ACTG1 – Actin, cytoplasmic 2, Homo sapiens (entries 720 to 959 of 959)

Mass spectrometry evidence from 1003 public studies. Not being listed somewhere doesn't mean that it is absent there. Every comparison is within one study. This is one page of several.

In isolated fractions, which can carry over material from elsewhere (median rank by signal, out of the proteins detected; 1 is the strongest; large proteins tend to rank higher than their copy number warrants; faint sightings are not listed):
- placenta, culture medium  #10 of 360 (1 study)
- frontal cortex, extracellular matrix  #16 of 900 (1 study)
- mesenchymal stem cells, culture medium  #17 of 950 (1 study)
- melanoma cells, 60S ribosomal subunits  #8 of 200 (1 study)
- SW1573 cells, culture medium  #18 of 970 (1 study)
- dermis, salt-extractable matrix  #15 of 640 (1 study)
- HCT116 cells, extracellular vesicles  #15 of 630 (1 study)
- K562 cells, SMA-resistant membranes  #16 of 710 (1 study)
- aorta, heparin cation exchange peak  #26 of 1900 (1 study)
- hippocampus, extracellular matrix  #14 of 500 (1 study)
- bronchoalveolar lavage fluid, depleted of abundant proteins  #17 of 720 (1 study)
- hTERT-RPE1 cells, culture medium  #15 of 540 (1 study)
- prefrontal cortex, extracellular vesicles  #19 of 820 (1 study)
- prefrontal cortex, extracellular matrix  #13 of 350 (1 study)
- hippocampus, extracellular vesicles  #21 of 870 (1 study)
- primary hepatocytes, culture medium  #21 of 870 (1 study)
- iPSC-derived astrocytes, extracellular vesicles (Homo sapiens with JC polyomavirus)  #44 of 3600 (1 study)
- salivary pellicle, pellicle  #12 of 260 (1 study)
- subventricular zone, extracellular matrix  #20 of 700 (1 study)
- brain tumor, extracellular matrix  #14 of 340 (1 study)
- caudate nucleus, extracellular vesicles  #22 of 840 (1 study)
- culture medium, virions (Mason-Pfizer monkey virus with Homo sapiens)  #9 of 140 (1 study)
- fibroblasts, culture medium  #28 of 1300 (1 study)
- PANC-1 cells, culture medium  #27 of 1200 (1 study)
- skin, amyloid fibril extract  #34 of 1900 (1 study)
- SEM cells, cell surface  #39 of 2400 (1 study)
- endothelial cells, insoluble aggregate fraction  #8 of 90 (1 study)
- fibroblasts, organelles (Homo sapiens with Murine respirovirus)  #70 of 6700 (1 study)
- retina, extracellular vesicles  #31 of 1300 (1 study)
- T-47D cells, extracellular vesicles  #23 of 690 (1 study)
- appendix, lysosome-enriched fraction  #41 of 2100 (1 study)
- hBMSC-TERT cells, culture medium  #12 of 180 (1 study)
- MDA-MB-231 cells, extracellular vesicles  #40 of 2000 (4 studies, 1 to 360)
- adipocytes, culture medium  #37 of 1600 (1 study)
- blood serum, peptide fraction  #11 of 140 (1 study)
- IMR-90 cells, soluble fraction  #83 of 7100 (1 study)
- cerebellum, extracellular matrix  #20 of 390 (1 study)
- MIA PaCa-2 cells, culture medium  #35 of 1100 (1 study)
- fibroblasts, organelles  #90 of 6700 (1 study)
- middle frontal gyrus, membranes  #48 of 1700 (1 study)
- PANC-1 cells, cell surface  #45 of 1400 (1 study)
- iPSC-derived astrocytes, extracellular vesicles  #72 of 3600 (1 study)
- lung, insoluble fraction  #46 of 1400 (1 study)
- endometrial stromal cells, culture medium  #33 of 620 (1 study)
- glioblastoma cells, mitochondria-associated membranes  #120 of 7500 (1 study)
- dermis, guanidine-extractable matrix  #16 of 140 (1 study)
- HCT116 cells, cytoplasm  #78 of 3200 (1 study)
- K562 cells, lysosomes  #90 of 3700 (1 study)
- K562 cells, lysosomal insoluble fraction  #89 of 3600 (1 study)
- HEp3 xenograft tumor, extracellular matrix (Homo sapiens with Mus musculus)  #22 of 180 (1 study)
- blood, depleted of abundant proteins  #45 of 710 (1 study)
- HEK293F cells, sucrose cushion pellet  #76 of 2000 (1 study)
- bone marrow mesenchymal stem cells, culture medium  #50 of 760 (2 studies, 24 to 77)
- lung, extracellular matrix  #38 of 320 (1 study)
- adipose-derived mesenchymal stromal cells, culture medium  #63 of 860 (3 studies, 26 to 97)
- mesenchymal stromal cells, culture medium  #29 of 150 (1 study)
- placenta, extracellular matrix  #81 of 1100 (1 study)
- UL3 cells, acid-soluble proteins  #46 of 340 (1 study)
- HEK293T cells, mitochondria  #140 of 2800 (2 studies, 76 to 210)
- brain microvessels, microvessels  #110 of 1600 (1 study)
- HEK293 cells, nucleoplasm  #170 of 3700 (2 studies, 2 to 340)
- breast cancer cell lines, culture medium  #120 of 1500 (1 study)
- 16HBE14o- cells, extracellular vesicles  #97 of 830 (1 study)
- MDA-MB-231 cells, cytosol  #250 of 4200 (1 study)
- ascites, soluble fraction  #76 of 380 (1 study)
- HCT116 cells, nucleoli  #120 of 970 (1 study)
- Expi293F cells, ribosomes  #86 of 410 (1 study)
- saliva, extracellular vesicles  #140 of 900 (2 studies, 99 to 180)
- HCT116 cells, mitochondria  #250 of 2700 (1 study)
- foreskin fibroblasts, cytoplasm  #380 of 5900 (1 study)
- endometrial tumor, extracellular vesicles  #150 of 900 (1 study)
- HIPEC cells, extracellular vesicles  #250 of 2200 (1 study)
- HIPEC cells, extracellular vesicles (Homo sapiens with Human betaherpesvirus 5)  #260 of 2300 (1 study)
- HEK293 cells, polysome fractions 9-10  #300 of 2900 (1 study)
- skeletal muscle, mitochondria-enriched fraction  #190 of 1100 (1 study)
- aorta, whole extract  #210 of 1200 (1 study)
- MDA-MB-231 cells, nucleus  #420 of 4600 (1 study)
- Huh7 cells, polysomes (Homo sapiens with Dengue virus)  #190 of 880 (1 study)
- cerebrospinal fluid, depleted of abundant proteins  #170 of 710 (1 study)
- H1299 cells, extracellular vesicles  #170 of 640 (1 study)
- aorta, anion exchange late peak  #240 of 1200 (1 study)
- IMR-90 cells, insoluble fraction  #670 of 7300 (1 study)
- Huh7 cells, polysomes  #270 of 1100 (1 study)
- aorta, anion exchange early peak  #310 of 1200 (1 study)
- MDA-MB-231 cells, membranes  #610 of 4300 (1 study)
- PLB-985 cells, extracellular vesicles  #420 of 1500 (1 study)
- PLB-985 cells, extracellular vesicles (Homo sapiens with Aspergillus fumigatus)  #440 of 1500 (1 study)
- amniotic fluid, extracellular vesicles  #570 of 1900 (1 study)
- HEK293 cells, polysome fractions 11-20  #650 of 2300 (1 study)
- angular gyrus, sarkosyl-insoluble fraction  #1100 of 4000 (1 study)

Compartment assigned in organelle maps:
- cytoplasm  MRC-5 cells, fibroblasts, HCT116 cells
- cytosol  HFFF2 cells, HaCaT cells, A549 cells

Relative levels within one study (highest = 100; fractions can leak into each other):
- haematopoietic and lymphoid cancer cell lines 100, biliary tract cancer cell lines 42, stomach cancer cell lines 38, breast cancer cell lines 38, down to autonomic ganglia cancer cell lines 17
- HCC1954 cells 100, HCC1187 cells 86, BT-549 cells 42, HCC1937 cells 38, down to SK-BR-3 cells 23
- HCC38 cells 100, MDA-MB-157 cells 93, SUM149PT cells 74, BT-20 cells 62, down to HCC1419 cells 35
- hepatic stellate cells 100, Kupffer cells 70, hepatocytes 46, liver sinusoidal endothelial cells 35
- foreskin fibroblasts 100, embryoid bodies 59, embryonic stem cells 44
- KOPN-8 cells cell surface 100, EBV B lymphoblastoid cells cell surface 92, BEL-1 cells cell surface 52, RS4;11 cells cell surface 39, down to SEM cells cell surface 12
- dermal fibroblasts extracellular vesicles 100, adipose-derived mesenchymal stromal cells extracellular vesicles 63, adipose-derived mesenchymal stromal cells culture medium 18, dermal fibroblasts culture medium 18
- RPMI-7951 cells 100, SK-MEL-3 cells 64, G-361 cells 62, SK-MEL-1 cells 58, down to A375 cells 41
- CAL-33 cells 100, SK-N-AS cells 76, Jurkat cells 72, HEK293T cells 50
- SNU-182 cells 100, PLC/PRF/5 cells 78, HepG2 cells 63, Huh7 cells 57, down to SNU-387 cells 26
- HPAC cells 100, SW1990 cells 70, PANC-1 cells 51, AsPC-1 cells 40, down to MIA PaCa-2 cells 15
- GIN31 cells 100, astrocytes 73, GIN8 cells 55, GIN28 cells 41
- pancreatic stellate cells 100, PANC-1 and stellate cell co-culture 27, PANC-1 cells 20
- SK-OV-3 cells 100, KURAMOCHI cells 83, CaOV3 cells 58, JHOC-5 cells 38, down to A2780 cells 12
- gastric tumor stroma 100, gastric tumor tissue immune cells 57, gastric tumor tissue 13
- fractions of neural stem cells: nucleus 100, whole 61, cytosol 44
- NOMO-1 cells 100, MOLM-16 cells 48, K562 cells 37
- fractions of aorta: anion exchange late peak 100, whole extract 70, heparin cation exchange peak 44
- fractions of MDA-MB-231 cells: motile vesicles 100, blebbisomes 72, large extracellular vesicles 72, small extracellular vesicles 28

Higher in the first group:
- osteogenic induction for 14 days vs growth medium (day 0), mock control cells, in human ASC/TERT1 adipose-derived mesenchymal stem cells carrying an empty vector: 1.6× (n=3)
- day 70 vs day 0 of differentiation, in human cerebral organoids derived from stem cells: 1.4× (n=4)
- subarachnoid hemorrhage vs control, in cerebrospinal fluid from human patients: 2.7× (n=4)
- gefitinib-resistant HCC827/GR vs parental HCC827, in human HCC827 lung adenocarcinoma cells: 2× (n=3)
- CSC-enriched spheroids in serum-free 3D culture vs adherent parental cells in serum-containing medium, in human HCT116 colorectal cancer cells: 1.9× (n=3)
- ATP5F1B knockout vs wild type, in human HEK293 cells: 1.6× (n=3)
- SDHA knockout vs control, in human HEK293 cells: 1.8× (n=3)
- MG132 vs DMSO in cysteine-free medium, in human HEK293T cells: 1.8× (n=4)
- miR-940 overexpression vs control pre-miR transfection, in human HT-1080 fibrosarcoma cells: 1.9× (n=4)
- Zika virus infection vs mock, in empty-vector control cells, in human Huh7.5 hepatoma cells transduced with lentivirus: 1.6× (n=4)
- dengue virus 2 infection vs mock, in empty-vector control cells, in human Huh7.5 hepatoma cells transduced with lentivirus: 1.6× (n=5)
- induced hepatocytes vs iPSCs, both control, in induced hepatocytes differentiated from human iPSCs in culture vs human induced pluripotent stem cells: 1.8× (n=5)
- ATG12 knockout vs wild type, in day-12 induced neurons derived from human H9 embryonic stem cells: 1.4× (n=4)
- FAM134C-GFP rescue vs double knockout without rescue, in human H9 embryonic stem cell-derived induced neurons at day 12 of differentiation: 1.4× (n=3)
- ATG12 knockout vs wild type, in human H9 embryonic stem cell-derived induced neurons at day 20 of differentiation: 1.9× (n=4)
- day 7 of neuronal induction vs undifferentiated iPSCs, in human iPSC-derived cells carrying doxycycline-inducible NGN2, cultured feeder-free: 1.8× (n=3)
- day 14 of neuronal induction vs undifferentiated iPSCs, in human iPSC-derived cells carrying doxycycline-inducible NGN2, cultured feeder-free: 1.8× (n=3)
- iPSC-derived endothelial cells (day 21) vs undifferentiated iPSCs, in human iPSC-derived endothelial cells vs human induced pluripotent stem cells: 3.5× (n=3)
- day 10 of neuronal differentiation vs undifferentiated iPSCs, in human KOLF2.1J iPSCs differentiated into neurons in culture: 1.9× (n=5)
- day 14 of neuronal differentiation vs undifferentiated iPSCs, in human KOLF2.1J iPSCs differentiated into neurons in culture: 2.1× (n=5)
- day 21 of neuronal differentiation vs undifferentiated iPSCs, in human KOLF2.1J iPSCs differentiated into neurons in culture: 2.1× (n=5)
- day 28 of neuronal differentiation vs undifferentiated iPSCs, in human KOLF2.1J iPSCs differentiated into neurons in culture: 1.7× (n=5)
- day 5 vs day 3 of doxycycline-induced NGN3 differentiation, in human NGN3-inducible iPSC-derived neurons (NGN3m line) differentiated in culture: 2.9× (n=3)
- day 4 of differentiation vs day 0 iPSCs, in human Ff-I01 iPSCs differentiated into hepatocyte-like cells in 2D culture: 1.5× (n=2)
- day 7 of differentiation vs day 0 iPSCs, in human Ff-I01 iPSCs differentiated into hepatocyte-like cells in 2D culture: 2.1× (n=3)
- day 9 of differentiation vs day 0 iPSCs, in human Ff-I01 iPSCs differentiated into hepatocyte-like cells in 2D culture: 1.5× (n=3)
- day 11 of differentiation vs day 0 iPSCs, in human Ff-I01 iPSCs differentiated into hepatocyte-like cells in 2D culture: 1.5× (n=3); this study has 3 more such comparisons
- apical-out suspension culture vs Matrigel culture, both in differentiation medium for 6 days, in human jejunal enteroids derived from adult stem cells: 1.8× (n=4)
- HFrEF with right ventricular dysfunction vs non-failing donor hearts, in left ventricular myocardium of human hearts: 2× (n=10)
- 10 nM R1881 vs ethanol vehicle, in human LNCaP cells grown in charcoal-stripped serum medium: 1.6× (n=3)
- day 15 of differentiation vs day 0, wild type, in human LUHMES cells differentiated towards neurons in culture: 3.2× (n=3)
- long-term estrogen-deprived (LTED) vs parental, both serum-starved and unstimulated, in human MCF7 breast cancer cells: 2.2× (n=3)
- tamoxifen-resistant (TAMR) vs parental, both serum-starved and unstimulated, in human MCF7 breast cancer cells: 2.1× (n=3)
- 48 h after enzymatic dissociation vs undissociated monolayer, in human induced pluripotent stem cell-derived retinal pigment epithelium monolayers: 1.4× (n=3)
- heterozygous USP7 knockout vs wild type, differentiated, in human SH-SY5Y neuroblastoma cells: 4× (n=3)
- retinoic acid in 10% FBS for 6 days vs undifferentiated, in human SH-SY5Y neuroblastoma cells: 5.2× (n=3)
- retinoic acid in 3% FBS for 6 days vs undifferentiated, in human SH-SY5Y neuroblastoma cells: 5.1× (n=3)
- MZ1-resistant vs parental, in human SUM159 breast cancer cells: 1.6× (n=4)

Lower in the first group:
- PRDX6 knockdown vs control siRNA, in human A549 lung carcinoma cells: 1.8× (n=3)
- adrenocortical tumour vs normal adrenal tissue, in adrenal gland tissue from children: 1.9× (n=32)
- severe calcific aortic stenosis vs non-stenotic controls, in aortic valve tissue from human patients: 2× (n=9)
- 7 days storage vs immediate processing, citrate tube, in large extracellular vesicles isolated from blood plasma of healthy adults: 2.8× (n=3)
- 4 months after COVID-19 vs acute phase, in serum from human adults depleted of abundant proteins: 1.9× (n=16)
- STBD1 siRNA knockdown vs control siRNA, in human clear cell renal cell carcinoma (ccRCC) cell line cells: 2× (n=3)
- HCMV infection (72 h) vs mock, in wild-type cells, in human HFF-1 foreskin fibroblasts: 1.6× (n=4)
- narciclasine (24 h) vs DMSO, in human HMC3 microglial cells: 4.7× (n=3)
- NCGC-6782 (1 µM, 24 h) vs DMSO, in human HT-1080 cells: 1.9× (n=4)
- poliovirus (3 h) vs mock, in polysomes isolated from human Huh7 cells: 3.6× (n=3)
- poliovirus (4 h) vs mock, in polysomes isolated from human Huh7 cells: 11× (n=3)
- hydrogen peroxide (2 h, lysed 24 h later) vs untreated, in proliferative early-passage human IMR90 lung fibroblasts: 2.1× (n=3)
- day 1 vs day 0 of neuronal differentiation, in H9 human embryonic stem cells differentiating into induced neurons by NGN2 induction: 1.5× (n=2)
- day 2 vs day 0 of neuronal differentiation, in H9 human embryonic stem cells differentiating into induced neurons by NGN2 induction: 1.6× (n=2)
- day 4 vs day 0 of neuronal differentiation, in H9 human embryonic stem cells differentiating into induced neurons by NGN2 induction: 1.5× (n=2)
- day 6 vs day 0 of neuronal differentiation, in H9 human embryonic stem cells differentiating into induced neurons by NGN2 induction: 1.5× (n=2)
- iPSC 201B7 vs parental dermal fibroblasts, in human induced pluripotent stem cells 201B7 vs human dermal fibroblasts HDF1388 in culture: 2.1× (n=3)
- day 3 of neuronal differentiation vs undifferentiated iPSCs, in human KOLF2.1J iPSCs differentiated into neurons in culture: 1.8× (n=5)
- day 3 vs day 0 of doxycycline-induced NGN3 differentiation, in human NGN3-inducible iPSC-derived neurons (NGN3m line) differentiated in culture: 2.6× (n=3)
- ATP6V1E1 knockdown vs non-targeting control, in lysosomes isolated by Lyso-IP from human K562 CRISPRi cells (total lysosomal extract): 3.3× (n=3)
- hepatocellular carcinoma vs intrahepatic cholangiocarcinoma on normal liver, in fresh-frozen tumour tissue from patients with liver or bile duct cancers: 3.3× (n=6)
- IGF1 supplementation vs none, day 5 of differentiation, in primary human myotubes differentiated in culture from skeletal muscle myoblasts in serum-free medium: 1.7× (n=4)
- IGF1 supplementation vs none, day 9 of differentiation, in primary human myotubes differentiated in culture from skeletal muscle myoblasts in serum-free medium: 1.5× (n=4)
- day 10 vs day 1 of differentiation, with IGF1, in primary human myotubes differentiated in culture from skeletal muscle myoblasts in serum-free medium: 1.8× (n=4)
- TNF plus cycloheximide (24 h) vs before treatment, in culture supernatant of human THP-1 cells: 2× (n=4)

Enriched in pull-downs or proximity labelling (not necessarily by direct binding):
- extracellular vesicles vs conditioned medium, in extracellular vesicles from primary human adipose-derived stem/stromal cells cultured in serum-free medium vs conditioned medium of primary human adipose-derived stem/stromal cells cultured in serum-free medium: 3.7× (n=3)
- StcE E447D pull-down vs unenriched lysate, in StcE E447D mucin pull-downs from human Capan-2 pancreatic cancer cell lysate vs human Capan-2 pancreatic cancer cell lysate: 48× (n=3)
- COX4-Flag pull-down vs COA7 knockout control, in anti-FLAG pull-downs from human cultured cells: 3.1× (n=3)
- IL-12alpha co-IP vs empty vector, both UV-irradiated, in co-immunoprecipitates from transfected human cells: 11× (n=3)
- IL-23alpha co-IP vs empty vector, both UV-irradiated, in co-immunoprecipitates from transfected human cells: 8.1× (n=3)
- GFP-NLS-TAF2 pull-down vs control pull-down, in anti-GFP pull-downs from chromatin extracts of human cultured cells: 2.5× (n=3)
- extracellular vesicles vs conditioned medium, in extracellular vesicles from primary human dermal fibroblasts cultured in serum-free medium vs conditioned medium of primary human dermal fibroblasts cultured in serum-free medium: 4.6× (n=3)
- UXT BioID vs EGFP BioID, with FBS, in streptavidin pull-downs of BioID-labelled proteins from human Flp-In T-REx 293 cells: 2.1× (n=3)
- UXT BioID vs EGFP BioID, starvation, in streptavidin pull-downs of BioID-labelled proteins from human Flp-In T-REx 293 cells: 2.2× (n=3)
- biotinylated papaverine pull-down vs biotinylated linker control pull-down, in streptavidin bead pull-downs from human HEK293 cell lysate: 2.5× (n=3, technical repeats)
- MAGOH-Δ37 pull-down vs anti-FLAG control, in anti-FLAG pull-downs from human HEK-293 cells: 3.6× (n=3)
- APEX2-SEC12 vs APEX2 alone, in parental cells, in human 293T cells expressing APEX2 alone or APEX2-tagged ER exit site components: 2× (n=4)
- chromatosome (unmodified H1.2) pull-down vs empty beads, in streptavidin-bead pull-downs from human HEK293T cell lysate: quantified only in chromatosome unmodified (n=3)
- AKAP2 pull-down vs empty vector pull-down, in Strep-Tactin pull-downs from human HEK293T cells: 9× (n=3)
- 3xFLAG-SidL-H571A pull-down vs 3xFLAG-GFP pull-down, in anti-FLAG pull-downs from human HEK293T cells transfected with 3xFLAG-tagged constructs: quantified only in SidL-H571A bait (n=3)
- MCP-MLLx3-HSF1 pull-down vs unfused MCP pull-down, in anti-FLAG pull-downs from human HEK293T cells expressing dCas9 and a CXCR4-targeting gRNA: 2.9× (n=4)
- MCP-BEL1-VP16x2 pull-down vs unfused MCP pull-down, in anti-FLAG pull-downs from human HEK293T cells expressing dCas9 and a CXCR4-targeting gRNA: 49× (n=4)
- MCP-VP16x2-BEL1 pull-down vs unfused MCP pull-down, in anti-FLAG pull-downs from human HEK293T cells expressing dCas9 and a CXCR4-targeting gRNA: 48× (n=4)
- MCP-E1A-HSF1-MLLx3 pull-down vs unfused MCP pull-down, in anti-FLAG pull-downs from human HEK293T cells expressing dCas9 and a CXCR4-targeting gRNA: 27× (n=4)
- MCP-VIRF2-ICP4-11-MLLx3 pull-down vs unfused MCP pull-down, in anti-FLAG pull-downs from human HEK293T cells expressing dCas9 and a CXCR4-targeting gRNA: 60× (n=4)
- anti-MPO pull-down after 1 ug/ml MPO for 8 h vs anti-MPO pull-down from untreated cells, in anti-MPO immunoprecipitates from nuclei of human umbilical vein endothelial cells (HUVEC): 3.2× (n=3)
- CDK5RAP2 pull-down vs no-antibody control, in centrosome-bait immunoprecipitates from iPSC-derived human neurons (day 40): 4.1× (n=4)
- IFNAR1-TurboID vs Lyn11-GFP-TurboID, no IFN-α2, in streptavidin pull-downs of biotinylated proteins from human MRC-5/hTERT lung fibroblasts expressing TurboID fusions: 4.1× (n=2)
- IFNAR1-TurboID vs Lyn11-GFP-TurboID, both with IFN-α2 for 20 min, in streptavidin pull-downs of biotinylated proteins from human MRC-5/hTERT lung fibroblasts expressing TurboID fusions: 3.2× (n=3)
- IFNAR1-TurboID vs Lyn11-GFP-TurboID, both with IFN-α2 for 60 min, in streptavidin pull-downs of biotinylated proteins from human MRC-5/hTERT lung fibroblasts expressing TurboID fusions: 3× (n=3)
- StcE E447D pull-down vs unenriched lysate, in StcE E447D mucin pull-downs from human OVCAR-3 ovarian cancer cell lysate vs human OVCAR-3 ovarian cancer cell lysate: 33× (n=3)
- TurboID-TRIM52 pull-down vs TurboID-EGFP pull-down, both untreated, in streptavidin pull-downs of biotinylated proteins from human RKO cells expressing TurboID-TRIM52 vs streptavidin pull-downs of biotinylated proteins from human RKO cells expressing TurboID-EGFP: 2× (n=3)
- StcE E447D pull-down vs unenriched lysate, in StcE E447D mucin pull-downs from human SK-BR-3 breast cancer cell lysate vs human SK-BR-3 breast cancer cell lysate: 27× (n=3)
- anti-phospho-STAT3 (Y705) pull-down vs IgG control pull-down, scrambled siRNA, in pull-downs from human primary CD4+ T cells differentiated in culture into Th17 cells: 15× (n=4)
- vIRF1 AAA mutant pull-down vs GFP pull-down, in anti-Strep pull-downs from KSHV-infected human TREx-BCBL1-RTA cells expressing strep-tagged proteins: 51× (n=2)

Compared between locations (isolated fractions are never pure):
- embryonal carcinoma cells vs foreskin fibroblasts, in Homo sapiens: 1.5× lower (n=3)
- EV-rich SEC fraction vs bulk protein SEC fraction, in Homo sapiens ascites: 7.4× higher (n=12)
- P2 subpopulation vs unfractionated bulk sEVs, in Homo sapiens cardiac progenitor cells extracellular vesicles: 1.5× lower (n=4)
- nucleus vs cytosol, resting cells, in Homo sapiens CD4+ T cells: 2.8× lower (n=3)
- membrane/organelle fraction vs cytosol, resting cells, in Homo sapiens CD4+ T cells: 3.3× lower (n=3)
- DCX-YFP positive vs negative cells, time point 2, in FACS-sorted cells from human cerebral organoids carrying a DCX-YFP reporter: 1.9× higher (n=3)
- fibroblastic foci vs IPF alveoli, in laser-capture microdissected formalin-fixed lung tissue from humans: 1.6× lower (n=12)
- foreskin fibroblasts vs H9 embryonic stem cells, in Homo sapiens: 2.2× higher (n=3)
- foreskin fibroblasts vs HS980 embryonic stem cells, in Homo sapiens: 1.5× higher (n=3)
- nuclear vs cytoplasmic fraction, mock-infected, in Homo sapiens foreskin fibroblasts: 16× higher (n=3)
- tumor cell regions vs cancer-associated fibroblast regions, in Homo sapiens: 6.4× lower (n=3)
- plasma membrane vs crude membrane in HBMEC/ciB cells, in Homo sapiens HBMEC/ciB cells: 1.6× higher (n=3)
- nuclear fraction vs cytoplasmic fraction, in Homo sapiens HEK293F cells: 2.3× higher (n=4)
- hepatic stellate cells vs hepatocytes, in Homo sapiens: 2.1× higher (n=3)
- HepG2 cells vs PH5CH hepatocytes, in Homo sapiens: 2.3× higher (n=3)
- hiPS cells vs HEK293 cells, both carrying inducible KRAB-dCas9, in Homo sapiens: 1.8× higher (n=3)
- KURAMOCHI vs OVSAHO cells, in Homo sapiens: 1.9× higher (n=6)
- KURAMOCHI vs NIHOVCAR3 cells, in Homo sapiens: 2.7× higher (n=6)
- low-density vs normal-density neutrophils, both from G-CSF-treated donors, in Homo sapiens: 1.8× lower (n=6)
- MoVes vs small EVs, in extracellular vesicles from human MDA-MB-231 breast cancer cells: 3.6× higher (n=3)
- extracellular vesicle fraction vs soluble factor fraction, in serum-free conditioned medium of human MRC5 lung fibroblasts: 2× lower (n=5)
- nucleus vs whole cell input, in human neural stem cells: 1.6× higher (n=4)
- nucleus vs cytosol, in human neural stem cells: 2.1× higher (n=4)
- ductal organoids vs exocrine tissue, in Homo sapiens: 33× higher (n=2)
- large EVs vs small EVs, both from non-demented controls, in Homo sapiens prefrontal cortex: 4.5× lower (n=3, technical repeats)
- SCC-25 cells vs HSC-6 cells, in Homo sapiens: 1.5× higher (n=3)
- small extracellular vesicles vs cell lysate, in human SW480 colorectal cancer cells: 5.2× higher (n=3)
- large extracellular vesicles vs cell lysate, in human SW480 colorectal cancer cells: 6.2× higher (n=3)
- small membrane-bound remnants vs cell lysate, in human SW480 colorectal cancer cells: 3.1× higher (n=3)
- small extracellular vesicles vs cell lysate, in human SW620 colorectal cancer cells: 6.5× higher (n=3)
- large extracellular vesicles vs cell lysate, in human SW620 colorectal cancer cells: 8.1× higher (n=3)
- small membrane-bound remnants vs cell lysate, in human SW620 colorectal cancer cells: 3.6× higher (n=3)
- fibroblast-like synoviocytes vs mesenchymal stromal cells, in Homo sapiens: 1.6× lower (n=5)

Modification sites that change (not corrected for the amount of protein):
- S239 phosphorylation (P63261): pancreatic tumor vs non-tumor tissue, in human pancreatic tissue: 1.8× higher (n=15)
- T66 phosphorylation (P63261): vvDD-IL2 vaccinia virus infection vs mock, in human PANC-1 pancreatic carcinoma cells: 3.6× lower (n=4)